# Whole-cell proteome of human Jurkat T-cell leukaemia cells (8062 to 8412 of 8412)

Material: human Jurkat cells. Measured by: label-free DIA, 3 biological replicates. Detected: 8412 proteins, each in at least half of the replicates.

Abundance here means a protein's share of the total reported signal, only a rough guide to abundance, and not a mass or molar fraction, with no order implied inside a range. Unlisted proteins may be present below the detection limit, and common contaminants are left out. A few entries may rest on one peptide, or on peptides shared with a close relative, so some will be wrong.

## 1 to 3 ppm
Disintegrin and metalloproteinase domain-containing protein 15 (ADAM15) [Q13444]; Adhesion G-protein coupled receptor G1 (ADGRG1) [Q9Y653]; APC membrane recruitment protein 1 (AMER1) [Q5JTC6]; Calpain-15 (CAPN15) [O75808]; Caspase recruitment domain-containing protein 10 (CARD10) [Q9BWT7]; Caspase-1 (CASP1) [P29466]; Chromodomain-helicase-DNA-binding protein 6 (CHD6) [Q8TD26]; Dual specificity protein kinase CLK4 (CLK4) [Q9HAZ1]; Clusterin-associated protein 1 (CLUAP1) [Q96AJ1]; Connector enhancer of kinase suppressor of ras 1 (CNKSR1) [Q969H4]; Metal transporter CNNM2 (CNNM2) [Q9H8M5]; DNA cross-link repair 1A protein (DCLRE1A) [Q6PJP8]; Protein DOP1A (DOP1A) [Q5JWR5]; Transcription factor E2F5 (E2F5) [Q15329]; Enkurin domain-containing protein 1 (ENKD1) [Q9H0I2]; EGF domain-specific O-linked N-acetylglucosamine transferase (EOGT) [Q5NDL2]; Polypeptide N-acetylgalactosaminyltransferase 10 (GALNT10) [Q86SR1]; E3 ubiquitin-protein ligase HACE1 (HACE1) [Q8IYU2]; Interferon regulatory factor 6 (IRF6) [O14896]; Histone acetyltransferase KAT2A (KAT2A) [Q92830].
Kelch-like protein 36 (KLHL36) [Q8N4N3]; Ladinin-1 (LAD1) [O00515]; Ligand of Numb protein X 2 (LNX2) [Q8N448]; Probable methyltransferase-like protein 25 (METTL25) [Q8N6Q8]; Neuron navigator 1 (NAV1) [Q8NEY1]; Neurobeachin (NBEA) [Q8NFP9]; Oxysterols receptor LXR-beta (NR1H2) [P55055]; cGMP-inhibited 3',5'-cyclic phosphodiesterase 3A (PDE3A) [Q14432]; Platelet-derived growth factor receptor alpha (PDGFRA) [P16234]; Protein phosphatase 1 regulatory subunit 37 (PPP1R37) [O75864]; Proline-rich protein 11 (PRR11) [Q96HE9]; Transcription factor RelB (RELB) [Q01201]; SCAN domain-containing protein 1 (SCAND1) [P57086]; SUMO-interacting motif-containing protein 1 (SIMC1) [Q8NDZ2]; Thiamine transporter 1 (SLC19A2) [O60779]; Sphingosine kinase 1 (SPHK1) [Q9NYA1]; Transcription elongation factor A protein-like 1 (TCEAL1) [Q15170]; Tenascin-X (TNXB) [P22105]; Tetratricopeptide repeat protein 7A (TTC7A) [Q9ULT0]; Netrin receptor UNC5C (UNC5C) [O95185].
Zinc finger CCCH domain-containing protein 3 (ZC3H3) [Q8IXZ2].

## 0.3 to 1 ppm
Lysosomal cobalamin transporter ABCD4 (ABCD4) [O14678]; Activin receptor type-1 (ACVR1) [Q04771]; ADAM DEC1 (ADAMDEC1) [O15204]; Uncharacterized aarF domain-containing protein kinase 5 (ADCK5) [Q3MIX3]; Adenylate cyclase type 3 (ADCY3) [O60266]; Adenylate cyclase type 7 (ADCY7) [P51828]; Adhesion G protein-coupled receptor B3 (ADGRB3) [O60242]; Adipogenesis regulatory factor (ADIRF) [Q15847]; Ankyrin repeat domain-containing protein 13B (ANKRD13B) [Q86YJ7]; Rho GTPase-activating protein 18 (ARHGAP18) [Q8N392]; Rho GTPase-activating protein 21 (ARHGAP21) [Q5T5U3]; Rho GTPase-activating protein 44 (ARHGAP44) [Q17R89]; Armadillo repeat-containing protein 12 (ARMC12) [Q5T9G4]; Polyamine-transporting ATPase 13A2 (ATP13A2) [Q9NQ11]; Copper-transporting ATPase 2 (ATP7B) [P35670]; B-cell lymphoma 3 protein (BCL3) [P20749]; BCL-6 corepressor-like protein 1 (BCORL1) [Q5H9F3]; Tyrosine-protein kinase Blk (BLK) [P51451]; Bone morphogenetic protein receptor type-1A (BMPR1A) [P36894]; Protein aurora borealis (BORA) [Q6PGQ7]; Bromodomain and WD repeat-containing protein 3 (BRWD3) [Q6RI45]; BTB/POZ domain-containing protein 6 (BTBD6) [Q96KE9]; C1GALT1-specific chaperone 1 (C1GALT1C1) [Q96EU7]; Cell adhesion molecule 4 (CADM4) [Q8NFZ8]; Calcium/calmodulin-dependent protein kinase type II subunit beta (CAMK2B) [Q13554]; F-actin-capping protein subunit alpha-3 (CAPZA3) [Q96KX2]; Caspase recruitment domain-containing protein 6 (CARD6) [Q9BX69].
Coiled-coil domain-containing protein 102A (CCDC102A) [Q96A19]; Coiled-coil alpha-helical rod protein 1 (CCHCR1) [Q8TD31]; Serine/threonine-protein kinase MRCK gamma (CDC42BPG) [Q6DT37]; Protein CEBPZOS (CEBPZOS) [A8MTT3]; Cell surface hyaluronidase CEMIP2 (CEMIP2) [Q9UHN6]; Centrosomal protein of 164 kDa (CEP164) [Q9UPV0]; Centrosomal protein CEP57L1 (CEP57L1) [E5RFY4]; Centrosomal protein of 68 kDa (CEP68) [Q76N32]; Centrosomal protein of 83 kDa (CEP83) [Q9Y592]; Centrosomal protein of 85 kDa-like (CEP85L) [Q5SZL2]; Carboxylesterase 3 (CES3) [Q6UWW8]; Coiled-coil-helix-coiled-coil-helix domain-containing protein 10, mitochondrial (CHCHD10) [Q8WYQ3]; Chitinase-3-like protein 2 (CHI3L2) [Q15782]; Neuronal acetylcholine receptor subunit alpha-3 (CHRNA3) [P32297]; Clusterin (CLU) [P10909]; Contactin-1 (CNTN1) [Q12860]; Collagen alpha-1(V) chain (COL5A1) [P20908]; Collagen alpha-1(VII) chain (COL7A1) [Q02388]; Cytoplasmic polyadenylation element-binding protein 4 (CPEB4) [Q17RY0]; Cystatin-C (CST3) [P01034]; Cullin-9 (CUL9) [Q8IWT3]; Cytochrome P450 2S1 (CYP2S1) [Q96SQ9]; DALR anticodon-binding domain-containing protein 3 (DALRD3) [Q5D0E6]; Discoidin, CUB and LCCL domain-containing protein 2 (DCBLD2) [Q96PD2]; DCN1-like protein 3 (DCUN1D3) [Q8IWE4]; Short-chain dehydrogenase/reductase 3 (DHRS3) [O75911]; Protein diaphanous homolog 3 (DIAPH3) [Q9NSV4].
Divergent protein kinase domain 1A (DIPK1A) [Q5T7M9]; Divergent protein kinase domain 1B (DIPK1B) [Q5VUD6]; Dual specificity protein phosphatase 22 (DUSP22) [Q9NRW4]; Decapping and exoribonuclease protein (DXO) [O77932]; EH domain-containing protein 3 (EHD3) [Q9NZN3]; Ecto-NOX disulfide-thiol exchanger 2 (ENOX2) [Q16206]; Band 4.1-like protein 4B (EPB41L4B) [Q9H329]; Epithelial cell adhesion molecule (EPCAM) [P16422]; Epidermal growth factor receptor kinase substrate 8-like protein 1 (EPS8L1) [Q8TE68]; Steroid hormone receptor ERR1 (ESRRA) [P11474]; Tissue factor (F3) [P13726]; Protein FAM110A (FAM110A) [Q9BQ89]; Protein NOXP20 (FAM114A1) [Q8IWE2]; Protein FAM83B (FAM83B) [Q5T0W9]; Protein FAM83G (FAM83G) [A6ND36]; F-box/WD repeat-containing protein 5 (FBXW5) [Q969U6]; Protein fem-1 homolog A (FEM1A) [Q9BSK4]; Fibroblast growth factor-binding protein 1 (FGFBP1) [Q14512]; Fibroblast growth factor receptor 1 (FGFR1) [P11362]; Peptidyl-prolyl cis-trans isomerase FKBP14 (FKBP14) [Q9NWM8]; Folliculin-interacting protein 1 (FNIP1) [Q8TF40]; FUN14 domain-containing protein 1 (FUNDC1) [Q8IVP5]; Frizzled-3 (FZD3) [Q9NPG1]; G2/M phase-specific E3 ubiquitin-protein ligase (G2E3) [Q7L622]; Granule associated Rac and RHOG effector protein 1 (GARRE1) [O15063]; Guanylate-binding protein 3 (GBP3) [Q9H0R5]; Guanylate-binding protein 4 (GBP4) [Q96PP9].
Transcriptional activator GLI3 (GLI3) [P10071]; Guanylate cyclase soluble subunit alpha-1 (GUCY1A1) [Q02108]; Glucoside xylosyltransferase 2 (GXYLT2) [A0PJZ3]; Helicase POLQ-like (HELQ) [Q8TDG4]; Probable E3 ubiquitin-protein ligase HERC3 (HERC3) [Q15034]; Transcription factor HES-1 (HES1) [Q14469]; Hepatocyte growth factor activator serine protease (HGFAC) [Q04756]; Homeobox protein Hox-B13 (HOXB13) [Q92826]; Heat shock factor protein 2 (HSF2) [Q03933]; Interferon-related developmental regulator 1 (IFRD1) [O00458]; Phosphatidylinositol 3,4,5-trisphosphate 5-phosphatase 2 (INPPL1) [O15357]; Insulinoma-associated protein 2 (INSM2) [Q96T92]; Integrin alpha-1 (ITGA1) [P56199]; Integrin alpha-8 (ITGA8) [P53708]; Inositol-trisphosphate 3-kinase B (ITPKB) [P27987]; Involucrin (IVL) [P07476]; Transcription factor Jun (JUN) [P05412]; KN motif and ankyrin repeat domain-containing protein 1 (KANK1) [Q14678]; Histone acetyltransferase KAT6B (KAT6B) [Q8WYB5]; Katanin-interacting protein (KATNIP) [O60303]; Potassium voltage-gated channel subfamily A member 6 (KCNA6) [P17658]; Lysine-specific demethylase 5D (KDM5D) [Q9BY66]; Lysine-specific demethylase 6B (KDM6B) [O15054]; KICSTOR subunit 2 (KICS2) [Q96MD2]; Centrosomal protein kizuna (KIZ) [Q2M2Z5]; Kelch-like protein 21 (KLHL21) [Q9UJP4]; Kallikrein-6 (KLK6) [Q92876].
LIM domain transcription factor LMO4 (LMO4) [P61968]; Lysosomal-trafficking regulator (LYST) [Q99698]; Mitogen-activated protein kinase kinase kinase kinase 3 (MAP4K3) [Q8IVH8]; MAP/microtubule affinity-regulating kinase 4 (MARK4) [Q96L34]; Membrane-bound transcription factor site-2 protease (MBTPS2) [O43462]; NADP-dependent malic enzyme, mitochondrial (ME3) [Q16798]; tRNA N(3)-cytidine methyltransferase METTL6 (METTL6) [Q8TCB7]; Major facilitator superfamily domain-containing protein 8 (MFSD8) [A0A286YER2]; Alpha-1,3-mannosyl-glycoprotein 4-beta-N-acetylglucosaminyltransferase B (MGAT4B) [Q9UQ53]; Monoglyceride lipase (MGLL) [Q99685]; MICAL-like protein 2 (MICALL2) [Q8IY33]; Probable ubiquitin carboxyl-terminal hydrolase MINDY-4 (MINDY4) [Q4G0A6]; Vacuolar fusion protein MON1 homolog A (MON1A) [Q86VX9]; Metallothionein-1X (MT1X) [P80297]; Mitochondrial ribosome-associated GTPase 2 (MTG2) [Q9H4K7]; Myosin light chain 4 (MYL4) [P12829]; Myoneurin (MYNN) [Q9NPC7]; Unconventional myosin-IXa (MYO9A) [B2RTY4]; Neurobeachin-like protein 1 (NBEAL1) [Q6ZS30]; NHS-like protein 3 (NHSL3) [Q9P206]; NACHT, LRR and PYD domains-containing protein 1 (NLRP1) [Q9C000]; Neuromedin-B (NMB) [P08949]; Probable aminopeptidase NPEPL1 (NPEPL1) [Q8NDH3]; GATOR1 complex protein NPRL2 (NPRL2) [Q8WTW4]; NAD(P)H dehydrogenase [quinone] 1 (NQO1) [P15559]; Nuclear receptor subfamily 0 group B member 1 (NR0B1) [P51843]; Neurogranin (NRGN) [Q92686].
tRNA (cytosine(34)-C(5))-methyltransferase, mitochondrial (NSUN3) [Q9H649]; Outer dynein arm-docking complex subunit 1 (ODAD1) [Q96M63]; Centriole and centriolar satellite protein OFD1 (OFD1) [O75665]; Optineurin (OPTN) [Q96CV9]; Oxysterol-binding protein 2 (OSBP2) [Q969R2]; Ubiquitin thioesterase OTUB2 (OTUB2) [Q96DC9]; OTU domain-containing protein 3 (OTUD3) [Q5T2D3]; High affinity cAMP-specific and IBMX-insensitive 3',5'-cyclic phosphodiesterase 8A (PDE8A) [O60658]; [Pyruvate dehydrogenase [acetyl-transferring]]-phosphatase 2, mitochondrial (PDP2) [Q9P2J9]; PHD finger protein 1 (PHF1) [O43189]; PH domain leucine-rich repeat-containing protein phosphatase 2 (PHLPP2) [H3BMS5]; Protein PHTF2 (PHTF2) [Q8N3S3]; Phytanoyl-CoA hydroxylase-interacting protein-like (PHYHIPL) [Q96FC7]; GPI alpha-1,4-mannosyltransferase I, catalytic subunit (PIGM) [Q9H3S5]; Glucosaminyl-phosphatidylinositol-acyltransferase PIGW (PIGW) [Q7Z7B1]; Phosphoinositide 3-kinase regulatory subunit 5 (PIK3R5) [Q8WYR1]; Phosphatidylinositol 4-phosphate 5-kinase type-1 gamma (PIP5K1C) [O60331]; Pirin (PIR) [O00625]; 1-phosphatidylinositol 4,5-bisphosphate phosphodiesterase delta-1 (PLCD1) [P51178]; 1-phosphatidylinositol 4,5-bisphosphate phosphodiesterase delta-3 (PLCD3) [Q8N3E9]; 1-phosphatidylinositol 4,5-bisphosphate phosphodiesterase eta-1 (PLCH1) [Q4KWH8]; Phospholipase D1 (PLD1) [Q13393]; Plexin-D1 (PLXND1) [Q9Y4D7]; POC1 centriolar protein homolog B (POC1B) [Q8TC44]; Protein O-linked-mannose beta-1,2-N-acetylglucosaminyltransferase 1 (POMGNT1) [Q8WZA1]; Protein O-mannosyl-transferase 2 (POMT2) [Q9UKY4]; Liprin-beta-2 (PPFIBP2) [Q8ND30].
Protein phosphatase 1 regulatory subunit 3D (PPP1R3D) [O95685]; Serine/threonine-protein phosphatase 2A regulatory subunit B'' subunit gamma (PPP2R3C) [Q969Q6]; 5'-AMP-activated protein kinase subunit gamma-2 (PRKAG2) [Q9UGJ0]; Serine protease 23 (PRSS23) [O95084]; Tyrosine-protein phosphatase non-receptor type 13 (PTPN13) [Q12923]; Ras-related protein Rab-30 (RAB30) [Q15771]; Rap guanine nucleotide exchange factor-like 1 (RAPGEFL1) [Q9UHV5]; Ras-associated and pleckstrin homology domains-containing protein 1 (RAPH1) [Q70E73]; Retinoblastoma-like protein 2 (RBL2) [Q08999]; Regulator of G-protein signaling 12 (RGS12) [O14924]; Chaperone Ric-8B (RIC8B) [Q9NVN3]; RILP-like protein 1 (RILPL1) [Q5EBL4]; Rho family-interacting cell polarization regulator 1 (RIPOR1) [Q6ZS17]; Rho family-interacting cell polarization regulator 2 (RIPOR2) [Q9Y4F9]; E3 ubiquitin-protein ligase Arkadia (RNF111) [Q6ZNA4]; E3 ubiquitin-protein ligase RNFT2 (RNFT2) [Q96EX2]; Ribosomal protein S6 kinase delta-1 (RPS6KC1) [Q96S38]; Regulator of telomere elongation helicase 1 (RTEL1) [Q9NZ71]; RWD domain-containing protein 2B (RWDD2B) [P57060]; RWD domain-containing protein 3 (RWDD3) [Q9Y3V2]; Sterile alpha motif domain-containing protein 9-like (SAMD9L) [Q8IVG5]; Sarcosine dehydrogenase, mitochondrial (SARDH) [Q9UL12]; Specifically androgen-regulated gene protein (SARG) [Q9BW04]; Selenocysteine insertion sequence-binding protein 2-like (SECISBP2L) [Q93073]; Sestrin-3 (SESN3) [P58005]; E3 ubiquitin-protein ligase SH3RF1 (SH3RF1) [Q7Z6J0]; SH3 and multiple ankyrin repeat domains protein 3 (SHANK3) [Q9BYB0].
Sugar phosphate exchanger 3 (SLC37A3) [Q8NCC5]; Zinc transporter ZIP9 (SLC39A9) [Q9NUM3]; Electroneutral sodium bicarbonate exchanger 1 (SLC4A8) [Q2Y0W8]; Sodium- and chloride-dependent glycine transporter 1 (SLC6A9) [P48067]; Cystine/glutamate transporter (SLC7A11) [Q9UPY5]; Essential MCU regulator, mitochondrial (SMDT1) [Q9H4I9]; Sphingomyelin phosphodiesterase (SMPD1) [P17405]; Synaptosomal-associated protein 25 (SNAP25) [P60880]; snRNA-activating protein complex subunit 2 (SNAPC2) [Q13487]; Beta-synuclein (SNCB) [Q16143]; Sperm-associated antigen 16 protein (SPAG16) [Q8N0X2]; SPARC (SPARC) [P09486]; SPATS2-like protein (SPATS2L) [Q9NUQ6]; Protein spire homolog 1 (SPIRE1) [Q08AE8]; SPRY domain-containing protein 3 (SPRYD3) [Q8NCJ5]; SRR1-like protein (SRRD) [Q9UH36]; START domain-containing protein 10 (STARD10) [Q9Y365]; StAR-related lipid transfer protein 5 (STARD5) [Q9NSY2]; Serine/threonine-protein kinase 16 (STK16) [O75716]; Serine/threonine-protein kinase 36 (STK36) [Q9NRP7]; SUN domain-containing ossification factor (SUCO) [Q9UBS9]; Sulfotransferase 1A1 (SULT1A1) [P50225]; Sulfotransferase 1A3 (SULT1A3/SULT1A4) [P0DMM9]; Transcription elongation factor A protein-like 4 (TCEAL4) [Q96EI5]; Telomerase protein component 1 (TEP1) [Q99973]; Methylcytosine dioxygenase TET2 (TET2) [Q6N021]; Transcription factor Dp-2 (TFDP2) [Q14188].
TIR domain-containing adapter molecule 1 (TICAM1) [Q8IUC6]; Thymidine kinase 2, mitochondrial (TK2) [O00142]; Transmembrane protein 101 (TMEM101) [Q96IK0]; Transmembrane protein 119 (TMEM119) [Q4V9L6]; Transmembrane protein 14A (TMEM14A) [Q9Y6G1]; Transmembrane protein 39A (TMEM39A) [Q9NV64]; Tropomodulin-1 (TMOD1) [P28289]; TNFAIP3-interacting protein 2 (TNIP2) [Q8NFZ5]; Mitochondrial import receptor subunit TOM6 homolog (TOMM6) [Q96B49]; DNA topoisomerase I, mitochondrial (TOP1MT) [Q969P6]; Tumor protein 63 (TP63) [Q9H3D4]; Trophoblast glycoprotein (TPBG) [Q13641]; Trafficking protein particle complex subunit 14 (TRAPPC14) [Q8WVR3]; Tribbles homolog 3 (TRIB3) [Q96RU7]; E3 ubiquitin-protein ligase TRIM13 (TRIM13) [O60858]; E3 ubiquitin-protein ligase TRIM23 (TRIM23) [P36406]; tRNA wybutosine-synthesizing protein 2 homolog (TRMT12) [Q53H54]; Trophinin (TRO) [Q12816]; Tetratricopeptide repeat protein 39B (TTC39B) [Q5VTQ0]; Protein tweety homolog 2 (TTYH2) [Q9BSA4]; Thioredoxin reductase 3 (TXNRD3) [Q86VQ6]; Ubinuclein-2 (UBN2) [Q6ZU65]; Regulator of nonsense transcripts 3A (UPF3A) [Q9H1J1]; Ubiquitin carboxyl-terminal hydrolase 27 (USP27X) [A6NNY8]; Intermembrane lipid transfer protein VPS13D (VPS13D) [Q5THJ4]; Vacuolar protein sorting-associated protein 54 (VPS54) [Q9P1Q0]; V-type immunoglobulin domain-containing suppressor of T-cell activation (VSIR) [Q9H7M9].
WD repeat and FYVE domain-containing protein 3 (WDFY3) [Q8IZQ1]; Protein WWC3 (WWC3) [Q9ULE0]; Zinc finger and BTB domain-containing protein 34 (ZBTB34) [Q8NCN2]; Zinc finger homeobox protein 4 (ZFHX4) [Q86UP3]; Zinc finger protein ZIC 2 (ZIC2) [O95409]; Zinc finger protein 385A (ZNF385A) [Q96PM9]; Zinc finger protein 436 (ZNF436) [Q9C0F3]; Zinc finger protein 516 (ZNF516) [Q92618]; Zinc finger protein 618 (ZNF618) [Q5T7W0]; Zinc finger protein 711 (ZNF711) [Q9Y462]; Zinc finger protein 746 (ZNF746/ZNF783/ZNF767P/…) [Q6NUN9]; Zinc finger protein 768 (ZNF768) [Q9H5H4]; Zinc finger protein 823 (ZNF823) [P16415]; Uncharacterized protein ZSWIM9 (ZSWIM9) [Q86XI8].

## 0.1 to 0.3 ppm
Protein ABHD14A (ABHD14A) [Q9BUJ0]; Alpha-protein kinase 1 (ALPK1) [Q96QP1]; Ankyrin repeat and IBR domain-containing protein 1 (ANKIB1) [Q9P2G1]; Histone-lysine N-methyltransferase ASH1L (ASH1L) [Q9NR48]; Beta-1,4-galactosyltransferase 5 (B4GALT5) [O43286]; CaM kinase-like vesicle-associated protein (CAMKV) [Q8NCB2]; Cytidine and dCMP deaminase domain-containing protein 1 (CDADC1) [Q9BWV3]; Cdc42 effector protein 2 (CDC42EP2) [O14613]; Cyclin-dependent kinase 18 (CDK18) [Q07002]; Circadian locomoter output cycles protein kaput (CLOCK) [O15516]; Endonuclease V (ENDOV) [Q8N8Q3]; Transmembrane glycoprotein NMB (GPNMB) [Q14956]; GRAM domain-containing protein 2B (GRAMD2B) [Q96HH9]; Granzyme M (GZMM) [P51124]; Proheparin-binding EGF-like growth factor (HBEGF) [Q99075]; Kinesin-like protein KIF3C (KIF3C) [O14782]; Leptin receptor gene-related protein (LEPROT) [O15243]; Latexin (LXN) [Q9BS40].
Guanine nucleotide exchange factor DBS (MCF2L) [O15068]; Mitoguardin 2 (MIGA2) [Q7L4E1]; Myosin light chain kinase, smooth muscle (MYLK) [Q15746]; N-alpha-acetyltransferase 60 (NAA60) [Q9H7X0]; Phospholipase D2 (PLD2) [O14939]; PRELI domain-containing protein 1, mitochondrial (PRELID1) [Q9Y255]; Protein kinase C epsilon type (PRKCE) [Q02156]; Protein prune homolog 2 (PRUNE2) [Q8WUY3]; Inactive rhomboid protein 2 (RHBDF2) [Q6PJF5]; E3 ubiquitin-protein transferase RMND5B (RMND5B) [Q96G75]; DNA-binding protein SATB2 (SATB2) [Q9UPW6]; Protein SFI1 homolog (SFI1) [A8K8P3]; Nucleotide sugar transporter SLC35D1 (SLC35D1) [Q9NTN3]; TBC1 domain family member 19 (TBC1D19) [Q8N5T2]; Transmembrane and coiled-coil domain-containing protein 3 (TMCO3) [Q6UWJ1]; Cell cycle control protein 50B (TMEM30B) [Q3MIR4]; Protein O-mannosyl-transferase TMTC4 (TMTC4) [Q5T4D3]; Protein-tyrosine sulfotransferase 2 (TPST2) [O60704].
Thioredoxin domain-containing protein 16 (TXNDC16) [Q9P2K2]; Netrin receptor UNC5B (UNC5B) [Q8IZJ1]; Ubiquitin carboxyl-terminal hydrolase 31 (USP31) [Q70CQ4]; Zinc finger BED domain-containing protein 6 (ZBED6) [P86452]; Zinc finger and BTB domain-containing protein 4 (ZBTB4) [Q9P1Z0]; Zinc finger FYVE domain-containing protein 26 (ZFYVE26) [Q68DK2]; Zinc finger protein 703 (ZNF703) [Q9H7S9].

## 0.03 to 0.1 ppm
B9 domain-containing protein 1 (B9D1) [Q9UPM9]; Cyclic AMP-responsive element-binding protein 3 (CREB3) [O43889]; Casein kinase I isoform gamma-3 (CSNK1G3) [Q9Y6M4]; E3 ubiquitin-protein ligase DZIP3 (DZIP3) [Q86Y13]; Josephin-2 (JOSD2) [Q8TAC2]; Selenoprotein N (SELENON) [Q9NZV5]; Phosphatidylcholine:ceramide cholinephosphotransferase 1 (SGMS1) [Q86VZ5]; Sorting nexin-25 (SNX25) [Q9H3E2]; dTDP-D-glucose 4,6-dehydratase (TGDS) [O95455].

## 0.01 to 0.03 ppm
Solute carrier organic anion transporter family member 4A1 (SLCO4A1) [Q96BD0].